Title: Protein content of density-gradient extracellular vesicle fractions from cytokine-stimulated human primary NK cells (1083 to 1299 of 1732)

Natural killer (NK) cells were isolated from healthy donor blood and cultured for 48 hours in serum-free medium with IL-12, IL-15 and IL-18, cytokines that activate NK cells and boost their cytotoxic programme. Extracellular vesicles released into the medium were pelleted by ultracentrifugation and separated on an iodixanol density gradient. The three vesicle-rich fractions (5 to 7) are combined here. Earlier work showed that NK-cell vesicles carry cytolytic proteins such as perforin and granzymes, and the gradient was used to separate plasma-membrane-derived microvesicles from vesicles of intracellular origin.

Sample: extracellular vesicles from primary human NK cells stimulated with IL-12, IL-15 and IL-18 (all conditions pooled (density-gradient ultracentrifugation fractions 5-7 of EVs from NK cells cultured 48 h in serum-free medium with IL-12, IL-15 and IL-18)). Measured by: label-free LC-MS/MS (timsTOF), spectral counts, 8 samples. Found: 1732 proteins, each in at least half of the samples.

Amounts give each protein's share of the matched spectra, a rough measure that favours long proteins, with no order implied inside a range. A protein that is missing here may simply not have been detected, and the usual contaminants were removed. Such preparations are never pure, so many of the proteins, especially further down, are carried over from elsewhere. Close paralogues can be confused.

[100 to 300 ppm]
Gene,Annotated in
ACADVL,mitochondrion
ACAT1,mitochondrion
AGPS,peroxisome
AHCYL1,endoplasmic reticulum and cytoplasm
ANKFY1,cytoplasm and endosome membrane
ANXA3,
ARHGAP1,cytoplasm
ARHGAP17,membrane and cytoplasm
ARMC8,nucleus and cytoplasm
ASMTL,
ATG3,cytoplasm
ATG5,cytoplasm and preautophagosomal structure membrane
ATP1B1,cell membrane and apical cell membrane
ATP5PD,mitochondrion
ATP5PO,mitochondrion
BAG2,
CAPN2,cytoplasm and cell membrane
CDC5L,nucleus and cytoplasm
CFAP20,nucleus and cytoplasm
CFI,secreted and extracellular space
CHP1,nucleus and cytoplasm
CKAP5,cytoplasm and cytoskeleton
CLDND1,cell junction and tight junction
CLTA,cytoplasmic vesicle membrane and membrane
CMPK2,mitochondrion
COASY,cytoplasm and mitochondrion
COG3,Golgi
COL6A3,secreted and extracellular space
COPG2,cytoplasm and cytosol
COPS2,cytoplasm and nucleus
COPS7B,cytoplasm and nucleus
CPSF7,nucleus and cytoplasm
CRKL,
CRLF3,cytoplasm
CRYBG1,
CRYZ,cytoplasm
CTBP1,cytoplasm and nucleus
CUL1,
DCAF7,cytoplasm and nucleus
DERL1,endoplasmic reticulum
DHFR,mitochondrion and cytoplasm
DHX16,nucleus and nucleoplasm
DHX29,cytoplasm
DRG1,nucleus and cytoplasm
EIF2B4,cytoplasm and cytosol
EIF2B5,cytoplasm and cytosol
EIF2S2,cytoplasm and cytosol
ELMO2,cytoplasm and cytosol
ENPP4,cell membrane
EPB41,cytoplasm and cytoskeleton
EPB41L2,cytoplasm and cytoskeleton
ERP29,endoplasmic reticulum and melanosome
ETF1,cytoplasm
EXOC4,midbody and midbody ring
EXOSC3,cytoplasm and nucleus
FANCI,nucleus and cytoplasm
FAU,cytoplasm and nucleus
FDFT1,endoplasmic reticulum
FKBP11,membrane
FNBP1,cytoplasm and cytoskeleton
GAR1,nucleus and nucleolus
GBF1,Golgi and endoplasmic reticulum
GEMIN5,nucleus and nucleoplasm
GPX4,mitochondrion and cytoplasm
GRB2,nucleus and cytoplasm
GSR,mitochondrion and cytoplasm
GTF2I,cytoplasm and nucleus
GTPBP1,cytoplasm
GYG1,cytoplasm and nucleus
H1-3,nucleus and chromosome
H2AC11,nucleus and chromosome
H2AC20,nucleus and chromosome
HBS1L,cytoplasm
HGFAC,secreted
HK1,mitochondrion and cytoplasm
HMGA1,nucleus and chromosome
HNRNPAB,nucleus and cytoplasm
HRAS,cell membrane and Golgi
HSD17B4,peroxisome
HSPA14,cytoplasm and cytosol
HYCC1,cytoplasm and cytosol
IDH1,cytoplasm and cytosol
IPO9,cytoplasm and nucleus
ITCH,cell membrane and cytoplasm
ITPA,cytoplasm
IVNS1ABP,cytoplasm and cytoskeleton
JUP,cell junction and adherens junction
KCMF1,cytoplasm and late endosome
KCNA3,cell membrane and cytoplasm
KIF23,nucleus and cytoplasm
KLC1,cell projection and growth cone
KNTC1,cytoplasm and nucleus
KPNA4,cytoplasm and nucleus
KPNA6,
LLGL1,early endosome membrane and Golgi
LPCAT1,endoplasmic reticulum and Golgi
LRRC8C,cell membrane and endoplasmic reticulum
LRRFIP1,nucleus and cytoplasm
LSM4,nucleus
LTN1,cytoplasm and cytosol
LYPLA2,cytoplasm
MACROH2A2,nucleus and chromosome
MAGOHB,nucleus
MAP2K2,cytoplasm and membrane
MAP2K3,
MAP7D1,cytoplasm and cytoskeleton
MDC1,nucleus and chromosome
MED23,nucleus
MTAP,cytoplasm and nucleus
MTOR,lysosome and endoplasmic reticulum
MTPN,cytoplasm and nucleus
NACA,cytoplasm and nucleus
NANS,
NCBP1,nucleus and cytoplasm
NCR3,cell membrane
NELFB,nucleus
NIT1,mitochondrion and cytoplasm
NLE1,nucleus and nucleolus
NOP58,nucleus and nucleolus
NQO1,cytoplasm and cytosol
NT5C,cytoplasm
NUCB2,Golgi and membrane
NUDT21,nucleus and cytoplasm
NXF1,nucleus and nucleoplasm
OCC1,
OLA1,cytoplasm and nucleus
OPA1,mitochondrion
OSBPL8,endoplasmic reticulum and nucleus
OXSR1,cytoplasm
PAG1,cell membrane
PANK4,cytoplasm
PARP12,nucleus and Golgi
PARP9,cytoplasm and cytosol
PARVG,cell junction and focal adhesion
PCMT1,cytoplasm and cytosol
PDCD6,endoplasmic reticulum and cytoplasmic vesicle
PGLS,cytoplasm
PICALM,cell membrane and membrane
PIP4K2A,cell membrane and nucleus
PLCG2,membrane raft
PLEKHO2,
POLR1B,nucleus and nucleolus
POR,endoplasmic reticulum
PPP2R5D,cytoplasm and nucleus
PPP5C,nucleus and cytoplasm
PRDX4,cytoplasm and endoplasmic reticulum
PRIM1,
PRKAA1,cytoplasm and nucleus
PRPF6,nucleus and nucleoplasm
PSEN1,endoplasmic reticulum and Golgi
PSME1,
PSPC1,nucleus and nucleolus
QSOX2,membrane and secreted
RAB1A,Golgi and endoplasmic reticulum
RAB2A,endoplasmic reticulum and melanosome
RAP1A,cell membrane and cytoplasm
RAP1GDS1,cytoplasm and cytosol
RAVER1,nucleus and cytoplasm
RP2,cell membrane and cell projection
RPL13A,cytoplasm
RPL23,cytoplasm
RPL36,cytoplasm and cytosol
RPS23,cytoplasm and cytosol
RPS27,cytoplasm and nucleus
RPS4Y1,
RPS6,cytoplasm and nucleus
RRP12,nucleus and nucleolus
RSL1D1,nucleus and nucleolus
RUNX3,nucleus and cytoplasm
SAE1,nucleus
SAR1B,endoplasmic reticulum and Golgi
SCFD1,cytoplasm and endoplasmic reticulum
SEC23A,cytoplasmic vesicle and copii-coated vesicle membrane
SERBP1,cytoplasm and nucleus
SERPINB1,secreted and cytoplasm
SF3B6,nucleus
SH3BGRL3,cytoplasm and cytosol
SLAMF1,cell membrane and secreted
SLC16A3,cell membrane and basolateral cell membrane
SMARCC1,nucleus and cytoplasm
SNAPIN,membrane and cytoplasm
SNRNP70,nucleus and nucleoplasm
SNU13,nucleus and nucleolus
SOS1,
SRP19,cytoplasm and nucleus
SSBP1,mitochondrion
STAT4,cytoplasm and nucleus
STK17B,nucleus and cell membrane
STOML2,cell membrane and mitochondrion
STRN,cytoplasm and membrane
SUN2,nucleus and endosome membrane
TESC,nucleus and cytoplasm
TFCP2,nucleus
THEMIS,cytoplasm and nucleus
TIMM50,mitochondrion and nucleus
TMA16,nucleus
TMED2,cytoplasmic vesicle membrane and cytoplasmic vesicle
TMX1,endoplasmic reticulum and mitochondrion
TNFRSF1B,cell membrane and secreted
TNFRSF25,cell membrane and secreted
TOP2B,nucleus and nucleolus
TOR1AIP1,nucleus
TRIM22,cytoplasm and nucleus
TRIP13,
TUBB6,cytoplasm and cytoskeleton
TXN,nucleus and cytoplasm
U2AF2,nucleus
UBR5,nucleus and cytoplasm
UCK2,
USO1,cytoplasm and cytosol
USP7,nucleus and cytoplasm
USP9X,cytoplasm and cytosol
VDAC2,mitochondrion and membrane
VDAC3,mitochondrion and membrane
VPS33B,late endosome membrane and lysosome
XPNPEP1,cytoplasm and cytosol
XPOT,nucleus and cytoplasm